# CG10214, Probable oligoribonuclease, Drosophila melanogaster [Q9VCI0]

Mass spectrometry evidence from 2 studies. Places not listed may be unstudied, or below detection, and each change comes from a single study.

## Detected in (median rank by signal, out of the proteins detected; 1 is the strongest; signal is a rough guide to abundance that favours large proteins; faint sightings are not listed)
S2R+ cells  rank 1900 of 4200 (1 study)
larva  rank 3400 of 5000 (1 study)
prepupa  rank 4800 of 6900 (1 study)